## RHOT1, Mitochondrial Rho GTPase 1, Bos taurus

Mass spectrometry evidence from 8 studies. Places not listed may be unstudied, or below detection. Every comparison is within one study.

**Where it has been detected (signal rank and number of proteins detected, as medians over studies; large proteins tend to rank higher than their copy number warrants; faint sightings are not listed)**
granulosa cells — rank 1200 of 4100 (1 study)
arcuate nucleus — rank 1500 of 4300 (1 study)
embryo — rank 1200 of 1700 (1 study)
kidney — rank 2300 of 5200 (1 study)
testis — rank 2400 of 4400 (1 study)
anterior pituitary — rank 2500 of 3800 (1 study)
myoblasts — rank 3300 of 4800 (1 study)

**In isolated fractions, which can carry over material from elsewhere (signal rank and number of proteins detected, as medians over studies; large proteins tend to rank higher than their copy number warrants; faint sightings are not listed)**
heart, mitochondria — rank 700 of 3500 (1 study)